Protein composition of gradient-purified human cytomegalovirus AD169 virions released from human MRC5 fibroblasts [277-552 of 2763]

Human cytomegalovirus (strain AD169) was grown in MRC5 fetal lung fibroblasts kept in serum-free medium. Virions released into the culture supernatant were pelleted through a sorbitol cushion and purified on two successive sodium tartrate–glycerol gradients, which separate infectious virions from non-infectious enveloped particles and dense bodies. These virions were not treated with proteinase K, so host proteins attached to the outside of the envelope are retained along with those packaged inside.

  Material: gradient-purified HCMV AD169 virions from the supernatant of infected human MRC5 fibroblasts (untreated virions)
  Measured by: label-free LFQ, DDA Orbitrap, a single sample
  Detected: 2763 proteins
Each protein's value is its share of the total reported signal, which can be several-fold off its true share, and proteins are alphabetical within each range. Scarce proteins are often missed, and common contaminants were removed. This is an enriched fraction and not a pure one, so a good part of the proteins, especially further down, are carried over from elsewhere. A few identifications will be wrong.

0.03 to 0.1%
  ACAT1
  ACTR2
  AKR1C1
  ANXA11
  APMAP
  ARF4
  ARF6
  ARL6IP5
  ARPC1B
  ASPH
  ASS1
  ATIC
  ATP1B3
  ATP2A2
  BSG
  C1QBP
  CAPNS1
  CAPZA1
  CBR1
  CD59
  COX5A
  CSPG4
  CTNNA1
  ECHS1
  EPB41L2
  EZR
  FARP1
  FLNB
  GARS1
  GBE1
  GFPT1
  GLUD1
  GNAS
  GSTO1
  HADHB
  HLA-B
  HNRNPH1
  HNRNPK
  HSD17B10
  HSD17B4
  ICAM1
  IDH1
  IDH2
  IFIT1
  ISG15
  ITGA2
  ITGAV
  LAP3
  LONP1
  LPP
  MDH1
  MYO1D
  NAP1L1
  NARS1
  NIBAN1
  OGDH
  P4HA1
  PCBP1
  PDIA4
  PEA15
  PFKL
  PFKP
  PPIB
  PRDX4
  PSMD1
  PSMD2
  PSMD3
  PTGIS
  RAB14
  RAB2A
  RAB6A
  RAB7A
  RAN
  RHOC
  RPL12
  RPL13A
  RPL18
  RPL8
  RPS5
  RPS7
  RPS8
  RPS9
  RTCB
  SAR1A
  SEPTIN9
  STOML2
  STXBP1
  SURF4
  TGM2
  TMED2
  TXNRD1
  UGGT1
  UGP2
  UQCRC1
  VAMP3
  WARS1

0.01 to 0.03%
{"gene": "ABCC1", "matched_species": "Homo sapiens"}
{"gene": "ACO1", "matched_species": "Homo sapiens"}
{"gene": "ACO2", "matched_species": "Homo sapiens"}
{"gene": "ACOT1", "matched_species": "Homo sapiens"}
{"gene": "AK1", "matched_species": "Homo sapiens"}
{"gene": "AKR1B1", "matched_species": "Homo sapiens"}
{"gene": "ALCAM", "matched_species": "Homo sapiens"}
{"gene": "ALDH7A1", "matched_species": "Homo sapiens"}
{"gene": "ANXA4", "matched_species": "Homo sapiens"}
{"gene": "AP2A2", "matched_species": "Homo sapiens"}
{"gene": "ARHGAP1", "matched_species": "Homo sapiens"}
{"gene": "ARHGDIA", "matched_species": "Homo sapiens"}
{"gene": "ARPC3", "matched_species": "Homo sapiens"}
{"gene": "ARPC4", "matched_species": "Homo sapiens"}
{"gene": "ARPC5", "matched_species": "Homo sapiens"}
{"gene": "ATP2B1", "matched_species": "Homo sapiens"}
{"gene": "ATP5F1C", "matched_species": "Homo sapiens"}
{"gene": "ATP5PB", "matched_species": "Homo sapiens"}
{"gene": "ATP5PO", "matched_species": "Homo sapiens"}
{"gene": "BLVRB", "matched_species": "Homo sapiens"}
{"gene": "BST1", "matched_species": "Homo sapiens"}
{"gene": "CACNA2D1", "matched_species": "Homo sapiens"}
{"gene": "CAD", "matched_species": "Homo sapiens"}
{"gene": "CAPN1", "matched_species": "Homo sapiens"}
{"gene": "CARM1", "matched_species": "Homo sapiens"}
{"gene": "CD55", "matched_species": "Homo sapiens"}
{"gene": "CD9", "matched_species": "Homo sapiens"}
{"gene": "CEMIP", "matched_species": "Homo sapiens"}
{"gene": "CKB", "matched_species": "Homo sapiens"}
{"gene": "CNDP2", "matched_species": "Homo sapiens"}
{"gene": "CNN2", "matched_species": "Homo sapiens"}
{"gene": "COL6A1", "matched_species": "Homo sapiens"}
{"gene": "COPB1", "matched_species": "Homo sapiens"}
{"gene": "CORO1B", "matched_species": "Homo sapiens"}
{"gene": "COX4I1", "matched_species": "Homo sapiens"}
{"gene": "CPNE1", "matched_species": "Homo sapiens"}
{"gene": "CPNE3", "matched_species": "Homo sapiens"}
{"gene": "CSNK2A1", "matched_species": "Homo sapiens"}
{"gene": "CSNK2B", "matched_species": "Homo sapiens"}
{"gene": "CSTB", "matched_species": "Homo sapiens"}
{"gene": "CUTA", "matched_species": "Homo sapiens"}
{"gene": "CYB5B", "matched_species": "Homo sapiens"}
{"gene": "CYFIP1", "matched_species": "Homo sapiens"}
{"gene": "DARS1", "matched_species": "Homo sapiens"}
{"gene": "DCTN1", "matched_species": "Homo sapiens"}
{"gene": "DDX1", "matched_species": "Homo sapiens"}
{"gene": "DLST", "matched_species": "Homo sapiens"}
{"gene": "DNAJA1", "matched_species": "Homo sapiens"}
{"gene": "DNAJA2", "matched_species": "Homo sapiens"}
{"gene": "DNAJC13", "matched_species": "Homo sapiens"}
{"gene": "DNM2", "matched_species": "Homo sapiens"}
{"gene": "EHD3", "matched_species": "Homo sapiens"}
{"gene": "EIF2S3", "matched_species": "Homo sapiens"}
{"gene": "ERLIN2", "matched_species": "Homo sapiens"}
{"gene": "ESD", "matched_species": "Homo sapiens"}
{"gene": "ETFA", "matched_species": "Homo sapiens"}
{"gene": "ETHE1", "matched_species": "Homo sapiens"}
{"gene": "FAF2", "matched_species": "Homo sapiens"}
{"gene": "FH", "matched_species": "Homo sapiens"}
{"gene": "FKBP10", "matched_species": "Homo sapiens"}
{"gene": "FLOT1", "matched_species": "Homo sapiens"}
{"gene": "FLOT2", "matched_species": "Homo sapiens"}
{"gene": "FN1", "matched_species": "Homo sapiens"}
{"gene": "GART", "matched_species": "Homo sapiens"}
{"gene": "GLO1", "matched_species": "Homo sapiens"}
{"gene": "GNA11", "matched_species": "Homo sapiens"}
{"gene": "GNA13", "matched_species": "Homo sapiens"}
{"gene": "GNAI3", "matched_species": "Homo sapiens"}
{"gene": "GOT1", "matched_species": "Homo sapiens"}
{"gene": "GPX1", "matched_species": "Homo sapiens"}
{"gene": "GRB2", "matched_species": "Homo sapiens"}
{"gene": "HNRNPM", "matched_species": "Homo sapiens"}
{"gene": "HSD17B12", "matched_species": "Homo sapiens"}
{"gene": "HSPE1", "matched_species": "Homo sapiens"}
{"gene": "HSPH1", "matched_species": "Homo sapiens"}
{"gene": "IARS1", "matched_species": "Homo sapiens"}
{"gene": "ILK", "matched_species": "Homo sapiens"}
{"gene": "IPO7", "matched_species": "Homo sapiens"}
{"gene": "ITGA5", "matched_species": "Homo sapiens"}
{"gene": "KIF5B", "matched_species": "Homo sapiens"}
{"gene": "LAMP2", "matched_species": "Homo sapiens"}
{"gene": "LARS1", "matched_species": "Homo sapiens"}
{"gene": "LMAN1", "matched_species": "Homo sapiens"}
{"gene": "LMNA", "matched_species": "Homo sapiens"}
{"gene": "LRPPRC", "matched_species": "Homo sapiens"}
{"gene": "MAP1B", "matched_species": "Homo sapiens"}
{"gene": "MAPK1", "matched_species": "Homo sapiens"}
{"gene": "MOXD1", "matched_species": "Homo sapiens"}
{"gene": "MT-CO2", "matched_species": "Homo sapiens"}
{"gene": "MTCH2", "matched_species": "Homo sapiens"}
{"gene": "MTHFD1", "matched_species": "Homo sapiens"}
{"gene": "MYADM", "matched_species": "Homo sapiens"}
{"gene": "MYH14", "matched_species": "Homo sapiens"}
{"gene": "MYL1", "matched_species": "Homo sapiens"}
{"gene": "MYLK", "matched_species": "Homo sapiens"}
{"gene": "NAGK", "matched_species": "Homo sapiens"}
{"gene": "NAPA", "matched_species": "Homo sapiens"}
{"gene": "NCLN", "matched_species": "Homo sapiens"}
{"gene": "NEC2", "matched_species": "Human cytomegalovirus"}
{"gene": "NOMO2", "matched_species": "Homo sapiens"}
{"gene": "NPTN", "matched_species": "Homo sapiens"}
{"gene": "NSF", "matched_species": "Homo sapiens"}
{"gene": "PABPC1", "matched_species": "Homo sapiens"}
{"gene": "PAFAH1B2", "matched_species": "Homo sapiens"}
{"gene": "PARK7", "matched_species": "Homo sapiens"}
{"gene": "PCK2", "matched_species": "Homo sapiens"}
{"gene": "PCYOX1", "matched_species": "Homo sapiens"}
{"gene": "PDCD6IP", "matched_species": "Homo sapiens"}
{"gene": "PDGFRB", "matched_species": "Homo sapiens"}
{"gene": "PEPD", "matched_species": "Homo sapiens"}
{"gene": "PGM1", "matched_species": "Homo sapiens"}
{"gene": "PHB2", "matched_species": "Homo sapiens"}
{"gene": "PIK3C2A", "matched_species": "Homo sapiens"}
{"gene": "PLCD1", "matched_species": "Homo sapiens"}
{"gene": "PLXNB2", "matched_species": "Homo sapiens"}
{"gene": "PPP2CA", "matched_species": "Homo sapiens"}
{"gene": "PPP2R2A", "matched_species": "Homo sapiens"}
{"gene": "PRDX3", "matched_species": "Homo sapiens"}
{"gene": "PRKCA", "matched_species": "Homo sapiens"}
{"gene": "PRKCSH", "matched_species": "Homo sapiens"}
{"gene": "PSMA2", "matched_species": "Homo sapiens"}
{"gene": "PSMA5", "matched_species": "Homo sapiens"}
{"gene": "PSMC2", "matched_species": "Homo sapiens"}
{"gene": "PSMC3", "matched_species": "Homo sapiens"}
{"gene": "PSMC4", "matched_species": "Homo sapiens"}
{"gene": "PSMC5", "matched_species": "Homo sapiens"}
{"gene": "PSMC6", "matched_species": "Homo sapiens"}
{"gene": "PSMD11", "matched_species": "Homo sapiens"}
{"gene": "PSMD12", "matched_species": "Homo sapiens"}
{"gene": "PSMD13", "matched_species": "Homo sapiens"}
{"gene": "PSMD6", "matched_species": "Homo sapiens"}
{"gene": "PSMD7", "matched_species": "Homo sapiens"}
{"gene": "PTGR1", "matched_species": "Homo sapiens"}
{"gene": "QPRT", "matched_species": "Homo sapiens"}
{"gene": "RAB11B", "matched_species": "Homo sapiens"}
{"gene": "RAB1A", "matched_species": "Homo sapiens"}
{"gene": "RALA", "matched_species": "Homo sapiens"}
{"gene": "RARS1", "matched_species": "Homo sapiens"}
{"gene": "RCN1", "matched_species": "Homo sapiens"}
{"gene": "RPL10", "matched_species": "Homo sapiens"}
{"gene": "RPL10A", "matched_species": "Homo sapiens"}
{"gene": "RPL14", "matched_species": "Homo sapiens"}
{"gene": "RPL15", "matched_species": "Homo sapiens"}
{"gene": "RPL18A", "matched_species": "Homo sapiens"}
{"gene": "RPL23", "matched_species": "Homo sapiens"}
{"gene": "RPL28", "matched_species": "Homo sapiens"}
{"gene": "RPL30", "matched_species": "Homo sapiens"}
{"gene": "RPL6", "matched_species": "Homo sapiens"}
{"gene": "RPL7A", "matched_species": "Homo sapiens"}
{"gene": "RPL9", "matched_species": "Homo sapiens"}
{"gene": "RPS16", "matched_species": "Homo sapiens"}
{"gene": "RPS3A", "matched_species": "Homo sapiens"}
{"gene": "RPS4X", "matched_species": "Homo sapiens"}
{"gene": "RRAS2", "matched_species": "Homo sapiens"}
{"gene": "RUVBL2", "matched_species": "Homo sapiens"}
{"gene": "SCRN1", "matched_species": "Homo sapiens"}
{"gene": "SDHA", "matched_species": "Homo sapiens"}
{"gene": "SERPINE2", "matched_species": "Homo sapiens"}
{"gene": "SLC16A3", "matched_species": "Homo sapiens"}
{"gene": "SLC1A5", "matched_species": "Homo sapiens"}
{"gene": "SLC25A11", "matched_species": "Homo sapiens"}
{"gene": "SLC25A5", "matched_species": "Homo sapiens"}
{"gene": "SNX9", "matched_species": "Homo sapiens"}
{"gene": "SRM", "matched_species": "Homo sapiens"}
{"gene": "TAGLN", "matched_species": "Homo sapiens"}
{"gene": "TARS1", "matched_species": "Homo sapiens"}
{"gene": "TMED10", "matched_species": "Homo sapiens"}
{"gene": "TOMM22", "matched_species": "Homo sapiens"}
{"gene": "UBE2L3", "matched_species": "Homo sapiens"}
{"gene": "UL119/UL118", "matched_species": "Human cytomegalovirus"}
{"gene": "UL122", "matched_species": "Human cytomegalovirus"}
{"gene": "UL41A", "matched_species": "Human cytomegalovirus"}
{"gene": "UL69", "matched_species": "Human cytomegalovirus"}
{"gene": "UQCRC2", "matched_species": "Homo sapiens"}
{"gene": "USP14", "matched_species": "Homo sapiens"}
{"gene": "USP5", "matched_species": "Homo sapiens"}
{"gene": "VARS1", "matched_species": "Homo sapiens"}
{"gene": "VDAC3", "matched_species": "Homo sapiens"}
{"gene": "VPS35", "matched_species": "Homo sapiens"}
{"gene": "XPO1", "matched_species": "Homo sapiens"}